# Cer 18:0;O3/16:0;O

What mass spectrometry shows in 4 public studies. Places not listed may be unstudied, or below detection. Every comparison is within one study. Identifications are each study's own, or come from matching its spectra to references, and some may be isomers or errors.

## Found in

• ear skin (Mus musculus) | 2 studies
• bone (Homo sapiens) | 1 study
• feces (Mus musculus) | 1 study
• small intestine (Mus musculus) | 1 study

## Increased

• plasma of female mice with experimental autoimmune encephalomyelitis; lauric acid-rich diet vs normal chow, both with vehicle: 1.9-fold (n=9)
• ear skin of mice at 4 weeks of age; Spade vs wild type at 4 weeks: 1.6-fold (n=3)

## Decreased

• ear skin of mice at 10 weeks of age; Spade vs wild type at 10 weeks: 2.5-fold (n=3)